TG 18:2_38:2

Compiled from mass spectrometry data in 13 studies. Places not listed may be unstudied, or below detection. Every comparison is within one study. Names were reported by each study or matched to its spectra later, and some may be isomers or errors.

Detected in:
* blood plasma (Homo sapiens) — 3 studies
* liver (Mus musculus) — 2 studies
* blood serum (Homo sapiens) — 1 study
* umbilical cord blood plasma (Homo sapiens) — 1 study
* MCF-7 cells (Homo sapiens) — 1 study
* T-47D cells (Homo sapiens) — 1 study
* A549 cells (Homo sapiens) — 1 study
* T3M4 cells (Homo sapiens) — 1 study
* bone marrow-derived macrophages (Mus musculus) — 1 study
* liver tumor (Mus musculus) — 1 study
* white adipose tissue (Myotis lucifugus) — 1 study

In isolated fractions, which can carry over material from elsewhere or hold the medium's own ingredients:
* SH-SY5Y cells, endolysosomes (Homo sapiens) — 1 study

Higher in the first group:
* TLR2 ligand (48 h) vs no ligand, both preloaded with acetylated LDL [bone marrow-derived macrophages from male C57BL/6J mice]: 1.7x (n=4)
* TLR3 ligand (48 h) vs no ligand, both preloaded with acetylated LDL [bone marrow-derived macrophages from male C57BL/6J mice]: 3.6x (n=4)
* TLR4 ligand (48 h) vs no ligand, both preloaded with acetylated LDL [bone marrow-derived macrophages from male C57BL/6J mice]: 3.8x (n=4)
* TLR7 ligand (48 h) vs no ligand, both preloaded with acetylated LDL [bone marrow-derived macrophages from male C57BL/6J mice]: 4.2x (n=4)
* TLR9 ligand (48 h) vs no ligand, both preloaded with acetylated LDL [bone marrow-derived macrophages from male C57BL/6J mice]: 1.7x (n=4)
* interferon-gamma vs untreated, in IFNAR knockout cells [bone marrow-derived macrophages from C57BL/6J mice, IFNAR knockout]: 1.5x (n=4)
* TLR4 ligand plus interferon-gamma vs untreated, in IFNAR knockout cells [bone marrow-derived macrophages from C57BL/6J mice, IFNAR knockout]: 5.3x (n=4)
* high fat diet vs control diet, both PBS injected [liver of adult male C57BL/6N mice]: 4.7x (n=4)
* giredestrant (7 days) vs DMSO [human MCF-7 breast cancer cells]: 1.6x (n=4)
* giredestrant (1 nM, 7 days) vs DMSO [human MCF-7 breast cancer cells]: 1.6x (n=4)
* palbociclib (200 nM, 7 days) vs DMSO [human MCF-7 breast cancer cells]: 2.2x (n=4)
* giredestrant plus palbociclib (7 days) vs DMSO [human MCF-7 breast cancer cells]: 5x (n=4)

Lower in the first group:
* TLR4 ligand vs untreated, in IFNAR knockout cells [bone marrow-derived macrophages from C57BL/6J mice, IFNAR knockout]: quantified only in untreated (n=4)
* giredestrant plus palbociclib (7 days) vs DMSO [human T-47D breast cancer cells]: 2.2x (n=4)